Cricetulus griseus I79_019955 (Polyadenylate-binding protein) [G3I8S7]

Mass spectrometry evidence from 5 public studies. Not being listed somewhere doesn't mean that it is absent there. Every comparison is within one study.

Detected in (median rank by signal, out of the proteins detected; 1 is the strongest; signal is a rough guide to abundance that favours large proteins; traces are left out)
CHO-K1GS cells [no. 49 of 4700 (1 study)]
CHO-K1 cells [no. 190 of 4400 (3 studies, 130 to 230)]

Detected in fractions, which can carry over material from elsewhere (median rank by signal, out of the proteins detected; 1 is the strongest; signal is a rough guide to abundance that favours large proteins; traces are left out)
CHO cells, subcellular fractions pooled [no. 140 of 4600 (1 study)]
CHO cells, culture medium [no. 100 of 1400 (1 study)]